# Clostridioides difficile CD630_11650 Rna-binding protein, yhby family

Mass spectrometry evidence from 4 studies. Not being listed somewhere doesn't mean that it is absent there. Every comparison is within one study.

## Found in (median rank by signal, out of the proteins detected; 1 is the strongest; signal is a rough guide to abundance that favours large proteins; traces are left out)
- cultured cells (Clostridioides difficile with Agathobacter rectalis) | rank 700 of 1700 (1 study)
- cultured cells | rank 740 of 1600 (3 studies, 400 to 840)

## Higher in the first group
- spores of Clostridioides difficile 630 vs vegetative cells of Clostridioides difficile 630 grown in culture; spores vs vegetative cells: 5.1x (n=3)